# Rattus norvegicus Abcb8 Mitochondrial potassium channel ATP-binding subunit

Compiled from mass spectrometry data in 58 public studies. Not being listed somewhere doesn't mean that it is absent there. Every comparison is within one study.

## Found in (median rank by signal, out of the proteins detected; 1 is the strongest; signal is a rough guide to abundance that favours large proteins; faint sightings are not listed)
heart left ventricle — #660 of 3300 (4 studies, 490 to 1400)
left ventricle — #840 of 5400 (1 study)
right ventricle — #710 of 3200 (2 studies, 480 to 930)
heart — #910 of 4100 (10 studies, middle half 720 to 1200)
heart ventricle — #680 of 2100 (1 study)
left atrium — #1200 of 5600 (1 study)
lateral septum — #970 of 3800 (1 study)
right atrium — #1200 of 5700 (1 study)
kidney tubules — #1300 of 5900 (1 study)
glomerulus — #1600 of 6200 (1 study)
nucleus accumbens — #1600 of 5900 (2 studies, 1200 to 2100)
kidney — #1500 of 5100 (5 studies, 1400 to 1900)
spinal cord — #1700 of 5500 (4 studies, 1400 to 4400)
hippocampus — #1500 of 4600 (8 studies, middle half 1300 to 2100)
cardiomyocytes — #1800 of 4700 (2 studies, 1700 to 1800)
cerebellar white matter — #1800 of 4900 (1 study)
atrial cardiomyocytes — #1900 of 4400 (1 study)
medial amygdala — #1900 of 4500 (1 study)
cerebellum molecular layer — #2100 of 5100 (1 study)
brain — #1800 of 3400 (6 studies, 1000 to 2000)
frontal cortex — #2400 of 5800 (2 studies, 1900 to 2800)
neocortex — #1800 of 3300 (1 study)
skeletal muscle — #1900 of 3400 (1 study)
medial prefrontal cortex — #2300 of 4500 (1 study)
oligodendrocyte precursor cells — #2200 of 3400 (1 study)
neurointermediate lobe of pituitary — #3400 of 7400 (2 studies, 3100 to 3600)
INS-1E cells — #4000 of 10000 (1 study)
cerebral cortex — #2500 of 3900 (1 study)
submandibular gland — #2900 of 4700 (1 study)
NR8383 cells — #3400 of 6000 (1 study)
trigeminal ganglion — #3100 of 4800 (1 study)
cultured neuronal cells — #4000 of 6300 (1 study)
primitive heart tube — #4800 of 7100 (1 study)
heart primordium — #4900 of 7200 (1 study)

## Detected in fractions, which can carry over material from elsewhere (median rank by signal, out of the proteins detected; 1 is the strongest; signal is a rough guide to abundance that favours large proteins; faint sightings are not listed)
prefrontal cortex, synaptosomes — #400 of 1800 (1 study)
L6 myoblasts, membranes — #820 of 6200 (1 study)
right ventricle, mitochondria — #620 of 2500 (1 study)
frontal cortex, synaptosomes — #1200 of 6700 (1 study)
INS-1E cells, membranes — #2200 of 9300 (1 study)

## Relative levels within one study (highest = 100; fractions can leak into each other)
left ventricle 100, right ventricle 78, left atrium 52, right atrium 47
kidney 100, skeletal muscle 52, testis 13, lung 11
fractions of INS-1E cells: membranes 100, nucleus 65, whole 40, cytoplasm 1

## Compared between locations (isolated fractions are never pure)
Rattus norvegicus INS-1E cells | cytoplasm vs total lysate | 39-fold lower (n=3)
Rattus norvegicus INS-1E cells | membrane fraction vs total lysate | 2-fold higher (n=3)
Rattus norvegicus INS-1E cells | nucleus vs total lysate | 1.6-fold higher (n=3)
heart tissue of rats | left atrium vs left ventricle | 1.7-fold lower (n=3)
Rattus norvegicus | lung vs kidney | 10-fold lower (n=4)
heart tissue of rats | right atrium vs right ventricle | 1.7-fold lower (n=3)
Rattus norvegicus | leg muscle vs kidney | 1.7-fold lower (n=4)
Rattus norvegicus | testis vs kidney | 7.3-fold lower (n=4)